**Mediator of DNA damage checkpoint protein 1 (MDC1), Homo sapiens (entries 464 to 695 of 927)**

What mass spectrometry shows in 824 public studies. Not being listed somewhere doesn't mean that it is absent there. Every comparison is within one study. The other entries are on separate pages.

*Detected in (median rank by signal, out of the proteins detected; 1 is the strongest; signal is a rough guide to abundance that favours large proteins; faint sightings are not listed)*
liver metastasis | no. 4900 of 7000 (1 study)
kidney endothelial cells | no. 5800 of 8500 (1 study)
aortic endothelial cells | no. 5800 of 8600 (1 study)
lung endothelial cells | no. 5900 of 8500 (1 study)

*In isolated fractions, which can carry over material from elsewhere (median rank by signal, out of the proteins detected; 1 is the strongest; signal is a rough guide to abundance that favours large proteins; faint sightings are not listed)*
HAP1 cells, nucleus | no. 47 of 2400 (1 study)
Jurkat cells, nucleus | no. 55 of 1900 (1 study)
Huh7 cells, nucleus | no. 88 of 4200 (1 study)
HEK293 cells, chromatin | no. 100 of 4500 (1 study)
REH cells, nucleus | no. 110 of 1400 (1 study)
KBM-7 cells, chromatin | no. 180 of 3200 (1 study)
HEK293 cells, Sarkosyl-soluble fraction | no. 210 of 3300 (1 study)
fibroblasts, nucleus (Homo sapiens with Murine respirovirus) | no. 320 of 6600 (1 study)
fibroblasts, nucleus | no. 330 of 6600 (1 study)
RPE1 cells, chromatin | no. 280 of 4600 (1 study)
HEK293F cells, nucleus | no. 320 of 5100 (1 study)
HEK293 cells, nucleoplasm | no. 320 of 3700 (2 studies, 250 to 400)
HCT116 cells, nucleoli | no. 210 of 970 (1 study)
U2OS cells, chromatin | no. 420 of 3600 (2 studies, 300 to 540)
HCT116 cells, nucleus | no. 380 of 2700 (3 studies, 83 to 750)
HEK293 cells, polysome fractions 11-20 | no. 380 of 2300 (1 study)
HEK293T cells, extracellular vesicles | no. 590 of 3400 (2 studies, 500 to 690)
naive pluripotent stem cells, chromatin | no. 870 of 5600 (1 study)
retina, RIPA buffer extract | no. 800 of 4600 (1 study)
HEK293T cells, FUS droplets | no. 610 of 2400 (1 study)
HEK293 cells, polysome fractions 9-10 | no. 720 of 2900 (1 study)
BEAS-2B cells, nucleus | no. 820 of 3600 (1 study)
HCT116 cells, membranes | no. 670 of 2400 (1 study)
K562 cells, NP-40-soluble fraction | no. 1100 of 5400 (1 study)
RPMI 8226 cells, cell surface | no. 880 of 3400 (1 study)
kidney organoids, extracellular matrix | no. 900 of 3500 (1 study)
SU-DHL-5 cells, chromatin | no. 910 of 3400 (1 study)
MDA-MB-231 cells, nucleus | no. 1100 of 4600 (1 study)
retina, lysis buffer extract | no. 1200 of 4400 (1 study)
iPSC-derived cardiac fibroblast matrix, decellularized extracellular matrix | no. 1600 of 5700 (1 study)

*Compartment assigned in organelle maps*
nucleus, including speckles | HCC827 cells, MCF7 cells, NCI-H322 cells, U251 cells
chromatin | U2OS cells, A549 cells
nucleus | NCI-H1568 cells, HEK293 cells, SGBS preadipocytes, iNeurons

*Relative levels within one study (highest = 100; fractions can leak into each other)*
CAL-51 cells 100, HCC1143 cells 88, T47D cells 70, SUM149PT cells 70, down to MCF7 cells 54
HCC1599 cells 100, HCC1937 cells 87, MDA-MB-468 cells 63, MDA-MB-231 cells 62, down to HCC2157 cells 47
Kupffer cells 100, liver sinusoidal endothelial cells 52, hepatocytes 12, hepatic stellate cells 5
embryoid bodies 100, induced pluripotent stem cells 68, foreskin fibroblasts 38
SEM cells cell surface 100, KOPN-8 cells cell surface 70, BEL-1 cells cell surface 70, SUP-B15 cells cell surface 68, down to EBV B lymphoblastoid cells cell surface 31
PL-21 cells 100, OCI-AML2 cells 86, OCI-AML3 cells 82, KG-1 cells 65, down to SD-1 cells 24
RPMI-7951 cells 100, SK-MEL-1 cells 88, SH-4 cells 62, SK-MEL-3 cells 22, down to A375 cells 14
KYSE-270 cells 100, SU.86.86 cells 92, TT cells 58, COR-L24 cells 38
induced pluripotent stem cells 100, HUVEC 9, iPSC-derived endothelial cells 8
HEK293T cells 100, Jurkat cells 71, CAL-33 cells 41, SK-N-AS cells 27
HEK293T cells 100, HCT116 cells 83, U2OS cells 72, RPE1 cells 32
PH5CH hepatocytes 100, HLE cells 55, Huh7 cells 52, Hep3B cells 48, down to PLC/PRF/5 cells 18
A431 cells 100, NCI-H2030 cells 85, K562 cells 77, NCI-H1975 cells 72, down to SK-MEL-147 cells 42
PANC-1 cells 100, SW1990 cells 75, Panc 10.05 cells 48, MIA PaCa-2 cells 38, down to AsPC-1 cells 11
PH5CH-LTm cells 100, PH5CH cells 84, PH5CM-LTb1 cells 82, HLE cells 47, down to PLC/PRF/5 cells 15
GIN31 cells 100, GIN28 cells 76, GIN8 cells 70, astrocytes 33
IGROV1 cells 100, ES-2 cells 63, NIH:OVCAR-3 cells 61, KURAMOCHI cells 38, down to A2780 cells 23
fractions of neural stem cells: nucleus 100, cytosol 6, whole 5
K562 cells 100, NOMO-1 cells 77, MOLM-16 cells 50
fractions of HEK293T cells: whole 100, microsomes 66, REEP5-positive ER membrane vesicles 45
fractions of HEK293T cells: whole 100, microsomes 48, SEC61b-positive ER membrane vesicles 33

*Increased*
dBET6-resistant vs parental [human A1847 ovarian cancer cells]: 3.1-fold (n=4)
thalidomide-degrader-resistant vs parental [human A1847 ovarian cancer cells]: 3.4-fold (n=4)
BT-549 triple-negative breast cancer cells vs non-tumorigenic MCF-10A cells [human BT-549 breast cancer cells vs human MCF-10A breast epithelial cells]: 1.6-fold (n=9)
day 25 vs day 0 of differentiation [human cerebral organoids derived from stem cells]: 1.8-fold (n=4)
embryoid bodies vs iPSCs [embryoid bodies differentiated from human hi12 iPSCs vs human hi12 induced pluripotent stem cells]: 1.4-fold (n=3)
invasive carcinoma vs FOXJ1-negative epithelium [laser-microdissected epithelial cells from human fallopian tube lesions and high-grade serous carcinoma]: 1.6-fold (n=6)
heat shock vs control [crude chromatin fraction of human HEK293 cells]: 1.9-fold (n=3)
YME1L siRNA vs control siRNA, in wild type [mitochondria isolated from human HEK293 cells]: 1.7-fold (n=3)
chronic heat stress 39 °C for 1 day vs 37 °C, wild type [human HEK293T cells]: 1.9-fold (n=3)
chronic heat stress 39 °C for 4 days vs 37 °C, wild type [human HEK293T cells]: 1.9-fold (n=3)
chronic heat stress 39 °C for 1 day vs 37 °C, Hsp90α knockout [human HEK293T cells]: 1.7-fold (n=3)
cPDS vs untreated [human HEK293T cells]: 1.8-fold (n=5)
HCMV infection (72 h) vs mock, in wild-type cells [human HFF-1 foreskin fibroblasts]: 2-fold (n=4)
HCMV infection (72 h) vs mock, in ZAP knockout cells [human HFF-1 foreskin fibroblasts]: 2.7-fold (n=4)
25 µM mitragynine (24 h) vs DMSO vehicle [human HT-29 colorectal adenocarcinoma cells]: 1.6-fold (n=5)
50 µM mitragynine (24 h) vs DMSO vehicle [human HT-29 colorectal adenocarcinoma cells]: 3.2-fold (n=5)
poliovirus (4 h) vs mock [polysomes isolated from human Huh7 cells]: 3-fold (n=3)
iPSC 201B7 vs parental dermal fibroblasts [human induced pluripotent stem cells 201B7 vs human dermal fibroblasts HDF1388 in culture]: 9.9-fold (n=3)
activation for 6 h vs unstimulated [human Jurkat T cells]: 1.7-fold (n=3)
CDS2 knockout vs control sgRNA [human K562 leukemia cells]: 1.5-fold (n=4)
large cell neuroendocrine carcinoma vs adenocarcinoma [early-stage non-small cell lung cancer tumours]: 2-fold (n=10)
tamoxifen-resistant (TAMR) vs parental, both serum-starved and unstimulated [human MCF7 breast cancer cells]: 1.8-fold (n=3)
tamoxifen-resistant (TAMR) cells with 4-hydroxytamoxifen vs parental cells in normal medium [human MCF7 breast cancer cells]: 1.7-fold (n=3)
radioresistant vs parental (radiosensitive) [human MDA-MB-231 triple-negative breast cancer cells]: 3.1-fold (n=3)
TA shRNA knockdown vs wild type (10 days) [human MKL-1 Merkel cell carcinoma cells]: 1.6-fold (n=3)
JNJ-64619178 plus indisulam (96 h) vs DMSO [human PSN1 pancreatic cancer cells]: 1.7-fold (n=8)
oxaliplatin vs untreated, both with scramble siRNA [human SW620 colorectal cancer cells]: 3.1-fold (n=3)
20 nm ammonium gold nanoparticles (15 µg/mL, 24 h) vs untreated [undifferentiated human THP-1 monocytic cells]: 1.5-fold (n=3)
H2O2 (60 min) vs untreated [chromatin fraction of human U2OS cells]: 1.8-fold (n=4)

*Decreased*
6 Gy irradiation (48 h) vs untreated, in PBRM1 knockout cells [human 1BR3-hTERT immortalized fibroblasts]: 1.6-fold (n=2)
PeS-9 (4 µM, 48 h) vs DMSO vehicle [human 22Rv1 prostate cancer cells]: 1.7-fold (n=3)
bleomycin (60 ug/mL, 72 h) vs DMSO control [human A549 lung adenocarcinoma cells]: 1.8-fold (n=5)
cisplatin vs dimethylformamide vehicle [human A549 lung carcinoma cells]: 1.9-fold (n=5)
day 70 vs day 0 of differentiation [human cerebral organoids derived from stem cells]: 1.6-fold (n=4)
day 120 vs day 0 of differentiation [human cerebral organoids derived from stem cells]: 1.7-fold (n=4)
differentiated cells vs stem cells [differentiated epithelial cells of human colon organoids grown in vitro vs stem cells of human colon organoids grown in vitro]: 1.7-fold (n=3)
cortical organoids (IDMA medium) vs undifferentiated iPSCs [10-week cortical organoids differentiated from human induced pluripotent stem cells vs human induced pluripotent stem cells (UCLiOO017-A-1 line)]: 9.8-fold (n=3)
STM METTL3 inhibitor vs DMSO [cultured human cells]: 1.3-fold (n=4)
14 days of differentiation (PBS) vs undifferentiated [human neural stem cells differentiated in culture for 14 days vs human neural stem cells in culture]: 1.8-fold (n=3)
30 days of differentiation vs undifferentiated stem cells [human neocortex-derived neuroepithelial stem cell cultures]: 2.2-fold (n=3)
60 days of differentiation vs undifferentiated stem cells [human neocortex-derived neuroepithelial stem cell cultures]: 4.6-fold (n=3)
90 days of differentiation vs undifferentiated stem cells [human neocortex-derived neuroepithelial stem cell cultures]: 4-fold (n=3)
120 days of differentiation vs undifferentiated stem cells [human neocortex-derived neuroepithelial stem cell cultures]: 2.9-fold (n=2)
menadione vs untreated [human DU145 prostate cancer cells]: 1.7-fold (n=4)
doxycycline-induced EWSR1-FLI1 knockdown vs untreated [human EW-7 Ewing sarcoma cells with doxycycline-inducible EWSR1-FLI1 shRNA]: 1.6-fold (n=3)
USP18 knockout vs wild type, both treated with IFN [human HAP1 cells]: 3-fold (n=3)
IFNα2a vs untreated, in USP18 knockout [human HAP1 cells]: 2.5-fold (n=3)
gefitinib-resistant HCC827/GR vs parental HCC827 [human HCC827 lung adenocarcinoma cells]: 2.9-fold (n=3)
CSC-enriched spheroids in serum-free 3D culture vs adherent parental cells in serum-containing medium [human HCT116 colorectal cancer cells]: 4.2-fold (n=3)
Barth syndrome vs non-failing donors [left ventricular heart tissue of humans]: 3.8-fold (n=13)
Httex1 72Q-GFP vs GFP alone [urea-soluble insoluble fraction of human HEK293 cells transfected with huntingtin exon 1 constructs]: 1.6-fold (n=3)
ATP5PD knockout vs wild type [human HEK293T cells]: 1.6-fold (n=3)
MG132 vs DMSO in complete medium [human HEK293T cells]: 1.6-fold (n=4)
MLN4924 vs DMSO in complete medium [human HEK293T cells]: 1.5-fold (n=4)
MG132 vs DMSO in cysteine-free medium [human HEK293T cells]: 1.6-fold (n=4)
miR-940 overexpression vs control pre-miR transfection [human HT-1080 fibrosarcoma cells]: 1.5-fold (n=4)
PHD2 and GSTP1 double knockout vs control [human HT29 colorectal cancer cells]: 1.6-fold (n=3)
replicative senescent vs proliferative [NP-40-insoluble fraction of human IMR90 lung fibroblasts]: 1.9-fold (n=4)
replicative senescent vs proliferative, both ATP-supplemented [NP-40-insoluble fraction of human IMR90 lung fibroblasts]: 2-fold (n=4)
Inflachromene (5 days) vs untreated [proliferative early-passage human IMR90 lung fibroblasts]: 3.3-fold (n=3)
serum starvation (0.01% FBS, 1 day) vs complete medium [proliferative early-passage human IMR90 lung fibroblasts]: 2.8-fold (n=3)
replicative senescence vs proliferative cells [human IMR90 lung fibroblasts]: 1.6-fold (n=4)
induced hepatocytes vs iPSCs, both control [induced hepatocytes differentiated from human iPSCs in culture vs human induced pluripotent stem cells]: 1.8-fold (n=5)
Ngn2-induced neurons (18 days) vs hiPSCs [human hiPSC-derived Ngn2-induced neurons vs human hiPSCs]: 1.7-fold (n=2)
day 6 vs day 0 of neuronal differentiation [H9 human embryonic stem cells differentiating into induced neurons by NGN2 induction]: 1.6-fold (n=2)
day 8 vs day 0 of neuronal differentiation [H9 human embryonic stem cells differentiating into induced neurons by NGN2 induction]: 1.5-fold (n=2)
day 10 vs day 0 of neuronal differentiation [H9 human embryonic stem cells differentiating into induced neurons by NGN2 induction]: 1.7-fold (n=2)
day 12 vs day 0 of neuronal differentiation [H9 human embryonic stem cells differentiating into induced neurons by NGN2 induction]: 1.7-fold (n=2)
day 7 of neuronal induction vs undifferentiated iPSCs [human iPSC-derived cells carrying doxycycline-inducible NGN2, cultured feeder-free]: 4.7-fold (n=3)
day 14 of neuronal induction vs undifferentiated iPSCs [human iPSC-derived cells carrying doxycycline-inducible NGN2, cultured feeder-free]: 4.3-fold (n=3)
day 60 vs day 5 of maturation, wild type [human iPSC-derived cardiomyocytes]: 7.3-fold (n=3)
day 60 vs day 5 of maturation, cTnC D65A mutant [human iPSC-derived cardiomyocytes]: 20-fold (n=3)
iPSC-derived endothelial cells (day 21) vs undifferentiated iPSCs [human iPSC-derived endothelial cells vs human induced pluripotent stem cells]: 9.8-fold (n=3)
day 17 of differentiation vs day 0 [human induced pluripotent stem cells differentiated into keratinocytes in culture]: 3.2-fold (n=5)
day 7 of neuronal differentiation vs undifferentiated iPSCs [human KOLF2.1J iPSCs differentiated into neurons in culture]: 1.9-fold (n=5)
day 10 of neuronal differentiation vs undifferentiated iPSCs [human KOLF2.1J iPSCs differentiated into neurons in culture]: 2.5-fold (n=5)
day 14 of neuronal differentiation vs undifferentiated iPSCs [human KOLF2.1J iPSCs differentiated into neurons in culture]: 3.3-fold (n=5)
day 21 of neuronal differentiation vs undifferentiated iPSCs [human KOLF2.1J iPSCs differentiated into neurons in culture]: 3.7-fold (n=5)
day 28 of neuronal differentiation vs undifferentiated iPSCs [human KOLF2.1J iPSCs differentiated into neurons in culture]: 4.5-fold (n=5)
day 4 of differentiation vs day 0 iPSCs [human Ff-I01 iPSCs differentiated into hepatocyte-like cells in 2D culture]: 1.5-fold (n=2)
day 11 of differentiation vs day 0 iPSCs [human Ff-I01 iPSCs differentiated into hepatocyte-like cells in 2D culture]: 1.3-fold (n=3)
day 13 of differentiation vs day 0 iPSCs [human Ff-I01 iPSCs differentiated into hepatocyte-like cells in 2D culture]: 2.1-fold (n=3)
day 17 of differentiation vs day 0 iPSCs [human Ff-I01 iPSCs differentiated into hepatocyte-like cells in 2D culture]: 3.8-fold (n=2)
day 21 of differentiation vs day 0 iPSCs [human Ff-I01 iPSCs differentiated into hepatocyte-like cells in 2D culture]: 5.4-fold (n=3)
apical-out suspension culture vs Matrigel culture, both in differentiation medium for 6 days [human jejunal enteroids derived from adult stem cells]: 23-fold (n=4)
chronic BRAF-inhibitor resistant vs parental, both DMSO-treated [human K029A melanoma cells]: 1.4-fold (n=3)
MYLIP knockdown vs non-targeting control [lysosomes isolated by Lyso-IP from human K562 CRISPRi cells (total lysosomal extract)]: 1.8-fold (n=3)
ATP6V1E1 knockdown vs non-targeting control [lysosomes isolated by Lyso-IP from human K562 CRISPRi cells (total lysosomal extract)]: 2.6-fold (n=3)
imatinib-resistant ImR vs parental K562, both drug-free [human K562 chronic myeloid leukemia cells and their imatinib-resistant derivative ImR]: 1.4-fold (n=4)
differentiation day 2 (48 h) vs proliferating myoblasts (day -1) [immortalized human KM155C25 skeletal muscle satellite cells]: 1.4-fold (n=3)
differentiation day 3 (72 h) vs proliferating myoblasts (day -1) [immortalized human KM155C25 skeletal muscle satellite cells]: 1.5-fold (n=3)
differentiation day 4 (96 h) vs proliferating myoblasts (day -1) [immortalized human KM155C25 skeletal muscle satellite cells]: 1.6-fold (n=3)
bicalutamide-resistant vs parental [human LNCaP prostate cancer cells grown in 2D culture]: quantified only in Parental 2D (n=3)
LNCaP prostate cancer cells vs benign RWPE-1 cells, both in MEM [human LNCaP prostate cancer cells vs human RWPE-1 benign prostate epithelial cells]: 1.6-fold (n=3)
10 nM R1881 vs ethanol vehicle [human LNCaP cells grown in charcoal-stripped serum medium]: 3-fold (n=3)
day 15 of differentiation vs day 0, wild type [human LUHMES cells differentiated towards neurons in culture]: 2.1-fold (n=3)
STARD7 shRNA knockdown vs control shRNA [human MCF7 breast cancer cells]: 4-fold (n=3)
palbociclib (7 days) vs DMSO, in serum-containing medium [human MDA-MB-231 breast cancer cells]: 1.6-fold (n=2)
palbociclib (7 days) vs DMSO, serum-free medium for the last 24 h [human MDA-MB-231 breast cancer cells]: 1.6-fold (n=3)
MDA-MB-231 triple-negative breast cancer cells vs non-tumorigenic MCF-10A cells [human MDA-MB-231 breast cancer cells vs human MCF-10A breast epithelial cells]: 1.7-fold (n=9)
doxycycline-induced CTTN knockdown vs uninduced [Mel-167 circulating melanoma tumor cell line with doxycycline-inducible CTTN shRNA]: 2.2-fold (n=3)
doxycycline-induced CDS2 knockout vs DMSO vehicle [human OMM2.5 uveal melanoma cells expressing Cas9 with a doxycycline-inducible CDS2 sgRNA]: 1.5-fold (n=3)
RMC-7977 (168 h) vs DMSO [human PANC-1 pancreatic cancer cells]: 1.9-fold (n=3)
sotorasib (5 days) vs DMSO [human pancreatic ductal adenocarcinoma cells]: 1.6-fold (n=3)
day 59 duct-like organoids vs day 13 pancreatic progenitors [pancreatic cells differentiated in vitro from human embryonic stem cell line HUES8]: 2.2-fold (n=3)
PC3 prostate cancer cells vs benign RWPE-1 cells, both in MEM [human PC3 prostate cancer cells vs human RWPE-1 benign prostate epithelial cells]: 2-fold (n=3)
day 3 vs day 0 of neuronal induction, 2D culture [human ReNcell neural stem cells differentiated into neurons]: 2-fold (n=2)
day 8 vs day 0 of neuronal induction, 2D culture [human ReNcell neural stem cells differentiated into neurons]: 3.3-fold (n=2)
day 18 vs day 0 of neuronal induction, 2D culture [human ReNcell neural stem cells differentiated into neurons]: 4.2-fold (n=2)
day 3 vs day 0 of neuronal induction, 3D culture [human ReNcell neural stem cells differentiated into neurons]: 1.6-fold (n=2); this study has 2 more such comparisons
retinoic acid (7 days) vs vehicle [human SH-SY5Y neuroblastoma cells]: quantified only in vehicle 7 d (n=3)
heterozygous USP7 knockout vs wild type, differentiated [human SH-SY5Y neuroblastoma cells]: 1.6-fold (n=3)
FT671 vs DMSO, undifferentiated [human SH-SY5Y neuroblastoma cells]: 2.8-fold (n=3)
differentiation for 10 days vs undifferentiated, wild type [human SH-SY5Y neuroblastoma cells]: 3.9-fold (n=3)
miR-497-5p mimic vs negative control mimic [human SW480 colorectal cancer cells]: 2-fold (n=3)
PMA-differentiated M0 macrophages vs undifferentiated THP-1 monocytes [PMA-differentiated human THP-1 macrophages vs human THP-1 cells]: 3.8-fold (n=3)
aging vs control [human WI-38 fibroblast cells]: 3.6-fold

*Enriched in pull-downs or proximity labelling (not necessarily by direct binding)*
1 µM EdU vs no EdU [EdU-labelled chromatin pull-downs from human cultured cells]: 5.1-fold (n=3)
50 µM EdU vs no EdU [EdU-labelled chromatin pull-downs from human cultured cells]: 6-fold (n=3)
10 µM EdU vs no EdU [EdU-labelled chromatin pull-downs from human cultured cells]: quantified only in 10 µM EdU (n=3)
CBX2 pull-down vs parental control [nuclear extract pull-downs from human diffuse midline glioma cells]: 3.6-fold (n=3)
SpCas9-Flag pull-down vs negative control pull-down [anti-FLAG pull-downs from human DU145 cells]: 2.1-fold (n=3)
HMGN5-GFP pull-down vs GFP alone [anti-GFP pull-downs from human Flp-In cells expressing GFP, induced with doxycycline]: 4.2-fold (n=3)
TurboID-PARP7 pull-down vs parental cells without TurboID [streptavidin pull-downs of biotinylated proteins from human HAP1 cells]: 29-fold (n=3)
PES1-GFP pull-down vs untagged control [anti-GFP pull-downs from human HCT116 cells]: 3.3-fold (n=5)
wild-type HA-N-MYC pull-down vs control pull-down [anti-HA pull-downs from human HEK293 cells]: quantified only in WT N-MYC (n=2)
P44L HA-N-MYC pull-down vs control pull-down [anti-HA pull-downs from human HEK293 cells]: quantified only in P44L N-MYC (n=2)
KAT6A wild-type pull-down vs GFP alone [anti-FLAG pull-downs from human HEK293 cells stably expressing FLAG-HA-tagged proteins]: 3.1-fold (n=2)
KAT6A WH1 KQ-AA mutant pull-down vs GFP alone [anti-FLAG pull-downs from human HEK293 cells stably expressing FLAG-HA-tagged proteins]: 2.8-fold (n=3)
BioID2-RPA1 pull-down vs parental cells without bait, untreated [streptavidin pull-downs of biotinylated proteins from human HEK293 Flp-In T-REx cells]: quantified only in RPA1 untreated (n=3)
BirA*Flag-tLT330 pull-down vs BirA*Flag alone [streptavidin pull-downs from human HEK293 cells]: 4-fold (n=3)
tLT330-BirA*Flag pull-down vs BirA*Flag alone [streptavidin pull-downs from human HEK293 cells]: 4.6-fold (n=3)
BirA-PABPN1 pull-down vs mock, both with non-targeting siRNA [streptavidin pull-downs from human HEK 293-FT cells]: quantified only in PABPN1 siNT (n=2)
N-terminal BirA-PAX3-FOXO1 proximity labelling vs BirA alone [streptavidin pull-downs of biotinylated proteins from human HEK293T cells]: 3.4-fold (n=4)
C-terminal BirA-PAX3-FOXO1 proximity labelling vs BirA alone [streptavidin pull-downs of biotinylated proteins from human HEK293T cells]: 4.1-fold (n=4)
organic solvent extraction of cross-linked nucleic acid-protein complexes vs total cell lysate [human 293T cells]: 4.2-fold (n=3)
TurboID-FOXQ1 pull-down vs TurboID alone [streptavidin pull-downs from human HEK293T cells expressing TurboID, treated with biotin]: 23-fold (n=4)
APEX2-SEC13 vs APEX2 alone, in parental cells [human 293T cells expressing APEX2 alone or APEX2-tagged ER exit site components]: 4.3-fold (n=4)
APEX2-SEC23B vs APEX2 alone, in parental cells [human 293T cells expressing APEX2 alone or APEX2-tagged ER exit site components]: 2.1-fold (n=4)
APEX2-SEC24A vs APEX2 alone, in parental cells [human 293T cells expressing APEX2 alone or APEX2-tagged ER exit site components]: 3.2-fold (n=4)
APEX2-SEC31A vs APEX2 alone, in parental cells [human 293T cells expressing APEX2 alone or APEX2-tagged ER exit site components]: 3.1-fold (n=4); this study has 2 more such comparisons
TurboID-FOXD1 pull-down vs TurboID alone [streptavidin pull-downs from human 293T cells expressing TurboID]: 3-fold (n=3)
TurboID-FOXI1 pull-down vs TurboID alone [streptavidin pull-downs from human 293T cells expressing TurboID]: 3.1-fold (n=3)
TurboID-FOXN4 pull-down vs TurboID alone [streptavidin pull-downs from human 293T cells expressing TurboID]: 14-fold (n=3)
anti-TOPBP1 pull-down vs control IgG pull-down [anti-TOPBP1 or control IgG pull-downs from human HEK293TN cells]: quantified only in TOPBP1 IP (n=9)
anti-DCAF1 pull-down vs IgG pull-down, VPR08 (150)-treated cells [immunoprecipitates from human JJN3 myeloma cells]: 2.3-fold (n=3)
anti-DCAF1 pull-down vs IgG pull-down, VPR08 (300)-treated cells [immunoprecipitates from human JJN3 myeloma cells]: 2.4-fold (n=3)
EV RNA-tagged pull-down vs control, 3 h co-incubation [RNA-binding protein pull-downs from human Jurkat T cells co-incubated with EVs from RBE cells]: quantified only in EV RNA 3 h (n=3)
GFP-USP7 pull-down vs GFP alone [anti-GFP pull-downs from human K562 cells]: quantified only in GFP-USP7 (n=3)
ARNTL pull-down vs IgG, cells in FBS [RIME pull-downs from human LNCaP prostate cancer cells]: 2.4-fold (n=4)
H3K9me3-targeted ProtA-Turbo vs IgG-targeted control [streptavidin pull-downs after antibody-targeted ProtA-Turbo biotinylation in human MCF7 cells]: 2.2-fold (n=3)
ERα BAR vs no-primary-antibody control [BAR pull-downs from human MCF7 cells]: 9.9-fold (n=3)
IRF9-TurboID vs TurboID-GFP, both with IFN-α2 for 120 min [streptavidin pull-downs of biotinylated proteins from human MRC-5/hTERT lung fibroblasts expressing TurboID fusions]: quantified only in IRF9 120 min (n=3)
EVI1 IP vs IgG IP, in 4x PLDLS cells [anti-EVI1 immunoprecipitates from nuclear lysates of human MUTZ3 cells vs IgG control immunoprecipitates from nuclear lysates of human MUTZ3 cells]: quantified only in EVI1 IP PLDLS (n=3)
DUX4-IGH pull-down vs empty vector pull-down [tandem affinity pull-downs from nuclear extracts of human REH B-cell leukemia cells after 12 h doxycycline induction]: quantified only in DUX4-IGH (n=3)
DUX4-del50 pull-down vs empty vector pull-down [tandem affinity pull-downs from nuclear extracts of human REH B-cell leukemia cells after 12 h doxycycline induction]: quantified only in DUX4-del50 (n=3)
CDK11 pull-down vs rabbit IgG, DMSO-treated cells [pull-downs from nuclear and chromatin lysates of human THP-1 cells]: quantified only in CDK11 DMSO (n=3)
CDK11 pull-down vs rabbit IgG, OTS964-treated cells [pull-downs from nuclear and chromatin lysates of human THP-1 cells]: quantified only in CDK11 OTS964 (n=3)
EdU-labelled nascent chromatin capture vs no-EdU control [EdU-labelled nascent chromatin captured by iPOC from human U2OS cells]: 7.8-fold (n=6)
GFP-TPX2 pull-down vs GFP alone [anti-GFP pull-downs from human U2OS cells]: quantified only in GFP-TPX2 (n=3)
MCL1 pull-down vs control IgG, in HUWE1 siRNA cells [immunoprecipitates from human U2OS cells]: quantified only in MCL1 IP, HUWE1 knockdown (n=3)
H3K9me3-targeted ProtA-Turbo vs IgG-targeted control [streptavidin pull-downs after antibody-targeted ProtA-Turbo biotinylation in human U937 cells]: 2-fold (n=3)
SUMO2/3 pull-down vs IgG control pull-down, vehicle-treated [RIME chromatin pull-downs from human VCaP cells]: 13-fold (n=3)
AR pull-down vs normal rabbit serum control pull-down, both with DHT for 2 h [RIME chromatin pull-downs from human VCaP cells]: quantified only in AR DMSO DHT (n=3)

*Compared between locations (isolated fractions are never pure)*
nucleus vs cytosol, resting cells [Homo sapiens CD4+ T cells]: 8.4-fold higher (n=3)
cortical plate vs ventricular zone [microdissected layers of human developing neocortex]: 3.5-fold lower (n=4, technical repeats)
nucleus vs cytoplasm in mock-infected cells [Homo sapiens cultured cells]: 170-fold higher (n=4)
fibroblasts vs iPSCs [Homo sapiens]: 1.7-fold lower (n=3)
foreskin fibroblasts vs H9 embryonic stem cells [Homo sapiens]: 1.4-fold lower (n=3)
foreskin fibroblasts vs HS980 embryonic stem cells [Homo sapiens]: 1.4-fold lower (n=3)
immortalized HCMEC/D3 cells vs primary HBMVEC [Homo sapiens]: 2.9-fold higher (n=3)
nuclear fraction vs cytoplasmic fraction [Homo sapiens HEK293F cells]: 13-fold higher (n=4)
microsomes vs cell lysate [human HEK293T cells expressing cleavable epitope-tagged REEP5]: 1.6-fold lower (n=3)
microsomes vs cell lysate [human HEK293T cells expressing cleavable epitope-tagged SEC61b]: 2.1-fold lower (n=3)